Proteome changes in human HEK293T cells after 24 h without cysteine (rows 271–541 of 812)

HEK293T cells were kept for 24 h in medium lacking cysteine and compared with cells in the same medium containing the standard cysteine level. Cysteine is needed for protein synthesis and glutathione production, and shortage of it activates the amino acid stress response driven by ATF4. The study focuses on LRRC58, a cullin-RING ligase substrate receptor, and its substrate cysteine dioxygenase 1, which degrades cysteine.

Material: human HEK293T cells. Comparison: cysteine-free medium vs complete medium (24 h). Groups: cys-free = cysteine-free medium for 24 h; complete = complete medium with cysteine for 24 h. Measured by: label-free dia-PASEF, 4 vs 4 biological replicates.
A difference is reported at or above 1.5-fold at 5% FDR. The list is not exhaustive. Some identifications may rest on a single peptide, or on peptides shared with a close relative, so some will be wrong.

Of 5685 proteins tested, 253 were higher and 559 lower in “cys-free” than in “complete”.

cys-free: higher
- POGLUT3; 1.6x, 4/4 agree, q=0.01
- RAB1B; 1.6x, 4/4 agree, q=0.02
- MAGOH; 1.6x, 4/4 agree, q=0.01
- AP1M1; 1.6x, 4/4 agree, q=0.01
- BET1L; 1.6x, 4/4 agree, q=0.01
- WARS1; 1.6x, 4/4 agree, q=0.004
- ATL3; 1.6x, 4/4 agree, q=0.01
- RAP2B; 1.6x, 4/4 agree, q=0.01
- RPL36A; 1.6x, 4/4 agree, q=0.004
- RNF7; 1.6x, 4/4 agree, q=0.002
- TM9SF1; 1.6x, 4/4 agree, q=0.04
- SLC7A3; 1.6x, 4/4 agree, q=0.03
- PSMG3; 1.6x, 4/4 agree, q=0.04
- NDUFA7; 1.6x, 4/4 agree, q=0.006
- PTP4A1; 1.6x, 4/4 agree, q=0.02
- EMB; 1.6x, 4/4 agree, q=0.04
- RMI2; 1.6x, 4/4 agree, q=0.004
- MITF; 1.6x, 4/4 agree, q=0.05
- GNPDA1; 1.6x, 4/4 agree, q=0.02
- CNOT6; 1.6x, 4/4 agree, q=0.03
- NUDCD1; 1.6x, 4/4 agree, q=0.03
- UGGT1; 1.6x, 4/4 agree, q=0.02
- DPP9; 1.6x, 4/4 agree, q=0.05
- MRPS16; 1.6x, 4/4 agree, q=0.01
- DYNLL1; 1.6x, 4/4 agree, q=0.005
- ZFYVE19; 1.6x, 4/4 agree, q=0.005
- COPS6; 1.6x, 4/4 agree, q=0.04
- CPVL; 1.6x, 4/4 agree, q=0.01
- ZNF330; 1.6x, 4/4 agree, q=0.003
- DNASE2; 1.6x, 4/4 agree, q=0.001
- ZNF787; 1.6x, 4/4 agree, q=0.005
- HEXA; 1.6x, 4/4 agree, q=0.008
- ACTR1B; 1.6x, 4/4 agree, q=0.01
- CARM1; 1.6x, 4/4 agree, q=0.008
- PSMD12; 1.6x, 4/4 agree, q=0.01
- QNG1; 1.6x, 4/4 agree, q=0.01
- POLR3GL; 1.6x, 4/4 agree, q=0.01
- GSTM3; 1.6x, 4/4 agree, q=0.03
- RPLP0; 1.6x, 4/4 agree, q=0.01
- MTR; 1.6x, 4/4 agree, q=0.02
- PLOD1; 1.6x, 4/4 agree, q=0.02
- ACO1; 1.6x, 4/4 agree, q=0.03
- TSC22D3; 1.6x, 4/4 agree, q=0.001
- ING4; 1.6x, 4/4 agree, q=0.03
- C11orf68; 1.6x, 4/4 agree, q=0.03
- PGRMC2; 1.6x, 4/4 agree, q=0.008
- PSMD8; 1.6x, 4/4 agree, q=0.02
- TKFC; 1.6x, 4/4 agree, q=0.01
- SF3B3; 1.6x, 4/4 agree, q=0.01
- ABHD14B; 1.6x, 4/4 agree, q=0.02
- RNPEP; 1.6x, 4/4 agree, q=0.02
- KIFBP; 1.6x, 4/4 agree, q=0.04
- FAM162A; 1.6x, 4/4 agree, q=0.01
- VEZF1; 1.6x, 4/4 agree, q=0.003
- YY1; 1.6x, 4/4 agree, q=0.004
- CLTC; 1.6x, 4/4 agree, q=0.01
- DHFR; 1.6x, 4/4 agree, q=0.003
- ENPP1; 1.6x, 4/4 agree, q=0.05
- EIF4EBP1; 1.6x, 4/4 agree, q=0.003
- NUP205; 1.6x, 4/4 agree, q=0.02
- FOXO3; 1.6x, 4/4 agree, q=0.006
- MSRB2; 1.6x, 4/4 agree, q=0.004
- RPL8; 1.5x, 4/4 agree, q=0.003
- XBP1; 1.5x, 4/4 agree, q=0.03
- PAM16; 1.5x, 4/4 agree, q=0.01
- UBE3A; 1.5x, 4/4 agree, q=0.04
- HAT1; 1.5x, 4/4 agree, q=0.02
- VPS35; 1.5x, 4/4 agree, q=0.02
- DDB1; 1.5x, 4/4 agree, q=0.01
- JAM3; 1.5x, 4/4 agree, q=0.04
- VKORC1; 1.5x, 4/4 agree, q=0.03
- PSMD13; 1.5x, 4/4 agree, q=0.01
- PRMT1; 1.5x, 4/4 agree, q=0.03
- ILF2; 1.5x, 4/4 agree, q=0.008
- ZFAND1; 1.5x, 4/4 agree, q=0.01
- ARPIN; 1.5x, 4/4 agree, q=0.003
- ATP5MK; 1.5x, 4/4 agree, q=0.02
- WDR82; 1.5x, 4/4 agree, q=0.03
- PRPSAP1; 1.5x, 4/4 agree, q=0.03
- SETD7; 1.5x, 4/4 agree, q=0.003
- ZNF346; 1.5x, 4/4 agree, q=0.002
- OSGEP; 1.5x, 4/4 agree, q=0.02
- ARPC4; 1.5x, 4/4 agree, q=0.02
- CUL2; 1.5x, 4/4 agree, q=0.03
- PTGFRN; 1.5x, 4/4 agree, q=0.01
- CYRIB; 1.5x, 4/4 agree, q=0.02
- NCBP1; 1.5x, 4/4 agree, q=0.03
- GSS; 1.5x, 4/4 agree, q=0.01
- SNX4; 1.5x, 4/4 agree, q=0.01
- CHCHD5; 1.5x, 4/4 agree, q=0.002
- SDCCAG8; 1.5x, 4/4 agree, q=0.01
- CPSF1; 1.5x, 4/4 agree, q=0.02
- CD58; 1.5x, 4/4 agree, q=0.01
- CGGBP1; 1.5x, 4/4 agree, q=0.003
- CPSF3; 1.5x, 4/4 agree, q=0.008
- RPL37A; 1.5x, 4/4 agree, q=0.01
- GPI; 1.5x, 4/4 agree, q=0.03
- PRPS1; 1.5x, 4/4 agree, q=0.01
- RPS29; 1.5x, 4/4 agree, q=0.003
- VPS26A; 1.5x, 4/4 agree, q=0.03
- OXLD1; 1.5x, 4/4 agree, q=0.005
- PSMD7; 1.5x, 4/4 agree, q=0.02
- UAP1; 1.5x, 4/4 agree, q=0.01
- COLGALT1; 1.5x, 4/4 agree, q=0.04
- AASDHPPT; 1.5x, 4/4 agree, q=0.02
- XPO1; 1.5x, 4/4 agree, q=0.02
- FDPS; 1.5x, 4/4 agree, q=0.02
- EXOSC2; 1.5x, 4/4 agree, q=0.03
- H1-0; 1.5x, 4/4 agree, q=0.003
- ISOC1; 1.5x, 4/4 agree, q=0.04
- GBA1; 1.5x, 4/4 agree, q=0.04
- SLC7A5; 1.5x, 4/4 agree, q=0.004
- PSMD14; 1.5x, 4/4 agree, q=0.02
- BMI1; 1.5x, 4/4 agree, q=0.03
- YAP1; 1.5x, 4/4 agree, q=0.004
- HIBCH; 1.5x, 4/4 agree, q=0.02
- RPL24; 1.5x, 4/4 agree, q=0.003
- TWF1; 1.5x, 4/4 agree, q=0.04

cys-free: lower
- GTPBP1; 1.9x, 4/4 agree, q=0.005
- POLR1F; 1.9x, 4/4 agree, q=0.01
- TASOR2; 1.9x, 4/4 agree, q=0.009
- EML1; 1.9x, 4/4 agree, q=0.01
- MAFF; 1.9x, 3/3 agree, q=0.02
- DNMT1; 1.9x, 4/4 agree, q=0.006
- ERCC5; 1.9x, 4/4 agree, q=0.03
- U2SURP; 1.9x, 4/4 agree, q=0.003
- CLEC16A; 1.9x, 4/4 agree, q=0.01
- SLMAP; 1.9x, 4/4 agree, q=0.02
- TRIP10; 1.9x, 4/4 agree, q=0.009
- XAB2; 1.9x, 4/4 agree, q=0.009
- MAGI3; 1.9x, 4/4 agree, q=0.02
- BAZ1A; 1.9x, 4/4 agree, q=0.02
- TASOR; 1.9x, 4/4 agree, q=0.03
- DDX23; 1.9x, 4/4 agree, q=0.007
- DDX46; 1.9x, 4/4 agree, q=0.002
- TP53BP2; 1.9x, 4/4 agree, q=0.003
- HASPIN; 1.9x, 4/4 agree, q=0.03
- CEP290; 1.9x, 4/4 agree, q=0.02
- CCAR1; 1.9x, 4/4 agree, q=0.003
- RNF20; 1.9x, 4/4 agree, q=0.008
- TMEM131; 1.9x, 4/4 agree, q=0.01
- DDX21; 1.9x, 4/4 agree, q=0.006
- PCF11; 1.9x, 4/4 agree, q=0.009
- CNST; 1.9x, 4/4 agree, q=0.01
- CDK13; 1.9x, 4/4 agree, q=0.04
- MED13; 1.9x, 4/4 agree, q=0.01
- HSPA1L; 1.9x, 4/4 agree, q=0.004
- IL17RA; 1.9x, 4/4 agree, q=0.01
- TBC1D10B; 1.9x, 4/4 agree, q=0.009
- TAF1; 1.9x, 4/4 agree, q=0.02
- RRP12; 1.9x, 4/4 agree, q=0.005
- ARHGEF18; 1.9x, 4/4 agree, q=0.009
- UPF2; 1.8x, 4/4 agree, q=0.004
- DDX47; 1.8x, 4/4 agree, q=0.03
- UBE4B; 1.8x, 4/4 agree, q=0.01
- LZTS2; 1.8x, 4/4 agree, q=0.01
- DDX27; 1.8x, 4/4 agree, q=0.02
- TTK; 1.8x, 4/4 agree, q=0.003
- TAF11; 1.8x, 2/2 agree, q=0.03
- STRN; 1.8x, 4/4 agree, q=0.008
- PRPF3; 1.8x, 4/4 agree, q=0.006
- SLK; 1.8x, 4/4 agree, q=0.01
- SRRM2; 1.8x, 4/4 agree, q=0.004
- GTF3C2; 1.8x, 4/4 agree, q=0.009
- TDRD3; 1.8x, 4/4 agree, q=0.05
- TESMIN; 1.8x, 4/4 agree, q=0.01
- SUGP2; 1.8x, 4/4 agree, q=0.005
- HDLBP; 1.8x, 4/4 agree, q=0.005
- SETX; 1.8x, 4/4 agree, q=0.007
- SMARCA4; 1.8x, 4/4 agree, q=0.01
- MAPK7; 1.8x, 4/4 agree, q=0.02
- PLEC; 1.8x, 4/4 agree, q=0.008
- METTL2B; 1.8x, 4/4 agree, q=0.004
- SRSF8; 1.8x, 4/4 agree, q=0.04
- MACO1; 1.8x, 4/4 agree, q=0.003
- EIF4G2; 1.8x, 4/4 agree, q=0.003
- UTP25; 1.8x, 4/4 agree, q=0.007
- EZR; 1.8x, 4/4 agree, q=0.007
- GLUL; 1.8x, 4/4 agree, q=0.003
- SIN3A; 1.8x, 4/4 agree, q=0.003
- ZNHIT6; 1.8x, 4/4 agree, q=0.01
- DLGAP5; 1.8x, 4/4 agree, q=0.004
- RIOK1; 1.8x, 4/4 agree, q=0.004
- COIL; 1.8x, 4/4 agree, q=0.002
- CCDC138; 1.8x, 3/3 agree, q=0.04
- NCOA5; 1.8x, 4/4 agree, q=0.009
- POLR3D; 1.8x, 4/4 agree, q=0.02
- HLTF; 1.8x, 4/4 agree, q=0.04
- SCML2; 1.8x, 4/4 agree, q=0.006
- BAZ1B; 1.8x, 4/4 agree, q=0.008
- RAD21; 1.8x, 4/4 agree, q=0.01
- DIAPH3; 1.8x, 4/4 agree, q=0.003
- MEPCE; 1.8x, 4/4 agree, q=0.008
- DNAJC2; 1.8x, 4/4 agree, q=0.005
- CSNK1D; 1.8x, 4/4 agree, q=0.01
- REL; 1.8x, 4/4 agree, q=0.008
- REXO4; 1.8x, 4/4 agree, q=0.01
- PPIG; 1.8x, 4/4 agree, q=0.006
- GEN1; 1.8x, 4/4 agree, q=0.005
- OXSR1; 1.8x, 4/4 agree, q=0.006
- CENPT; 1.8x, 4/4 agree, q=0.005
- PRPF6; 1.8x, 4/4 agree, q=0.004
- ILF3; 1.8x, 4/4 agree, q=0.007
- EXOSC10; 1.8x, 4/4 agree, q=0.006
- AURKA; 1.8x, 4/4 agree, q=0.008
- HNRNPU; 1.8x, 4/4 agree, q=0.009
- PNPT1; 1.8x, 4/4 agree, q=0.02
- IQGAP1; 1.8x, 4/4 agree, q=0.005
- PALS1; 1.8x, 4/4 agree, q=0.009
- CDK5RAP2; 1.8x, 4/4 agree, q=0.01
- CAMSAP3; 1.8x, 4/4 agree, q=0.01
- CALCOCO2; 1.8x, 4/4 agree, q=0.008
- CDK12; 1.8x, 4/4 agree, q=0.02
- MYH14; 1.8x, 4/4 agree, q=0.009
- DHX38; 1.8x, 4/4 agree, q=0.006
- AKAP11; 1.8x, 4/4 agree, q=0.01
- CEP131; 1.8x, 4/4 agree, q=0.005
- SUDS3; 1.8x, 4/4 agree, q=0.03
- DDX42; 1.8x, 4/4 agree, q=0.02
- PPP1R13L; 1.8x, 3/3 agree, q=0.03
- SMC4; 1.8x, 4/4 agree, q=0.01
- NMT1; 1.8x, 4/4 agree, q=0.007
- CENPU; 1.8x, 4/4 agree, q=0.03
- YEATS2; 1.8x, 4/4 agree, q=0.02
- SRSF11; 1.8x, 4/4 agree, q=0.001
- NONO; 1.8x, 4/4 agree, q=0.008
- CIP2A; 1.8x, 4/4 agree, q=0.004
- HNRNPUL2; 1.8x, 4/4 agree, q=0.01
- OFD1; 1.8x, 3/3 agree, q=0.04
- ARHGEF2; 1.8x, 4/4 agree, q=0.01
- AEBP2; 1.8x, 4/4 agree, q=0.01
- ECD; 1.8x, 4/4 agree, q=0.01
- DSP; 1.8x, 4/4 agree, q=0.01
- DNAJC11; 1.7x, 4/4 agree, q=0.007
- ATAD2B; 1.7x, 4/4 agree, q=0.02
- NKRF; 1.7x, 4/4 agree, q=0.008
- FARSA; 1.7x, 4/4 agree, q=0.004
- NOP2; 1.7x, 4/4 agree, q=0.007
- MYO18A; 1.7x, 4/4 agree, q=0.007
- SMARCC1; 1.7x, 4/4 agree, q=0.01
- BYSL; 1.7x, 4/4 agree, q=0.005
- DDX50; 1.7x, 4/4 agree, q=0.02
- METTL2A; 1.7x, 4/4 agree, q=0.009
- GEMIN5; 1.7x, 4/4 agree, q=0.007
- PRP4K; 1.7x, 4/4 agree, q=0.003
- C5orf22; 1.7x, 4/4 agree, q=0.009
- BRD7; 1.7x, 4/4 agree, q=0.01
- EIF2S2; 1.7x, 4/4 agree, q=0.01
- PCM1; 1.7x, 4/4 agree, q=0.002
- GTPBP4; 1.7x, 4/4 agree, q=0.007
- RPAP2; 1.7x, 4/4 agree, q=0.01
- BRD9; 1.7x, 4/4 agree, q=0.02
- OXR1; 1.7x, 4/4 agree, q=0.003
- PCIF1; 1.7x, 4/4 agree, q=0.008
- AHCYL2; 1.7x, 4/4 agree, q=0.05
- SMC6; 1.7x, 4/4 agree, q=0.04
- STAU1; 1.7x, 4/4 agree, q=0.004
- SON; 1.7x, 4/4 agree, q=0.008
- FAM98B; 1.7x, 4/4 agree, q=0.004
- YY1AP1; 1.7x, 4/4 agree, q=0.03
- STAU2; 1.7x, 4/4 agree, q=0.009
- GKAP1; 1.7x, 4/4 agree, q=0.02
- HOXA10; 1.7x, 4/4 agree, q=0.02
- RETREG2; 1.7x, 4/4 agree, q=0.02
- FNBP1; 1.7x, 4/4 agree, q=0.005
- HNRNPR; 1.7x, 4/4 agree, q=0.008
- TFIP11; 1.7x, 4/4 agree, q=0.004
- FRS2; 1.7x, 4/4 agree, q=0.02
- NOC3L; 1.7x, 4/4 agree, q=0.01
- KIF2A; 1.7x, 4/4 agree, q=0.02
- DUS3L; 1.7x, 4/4 agree, q=0.006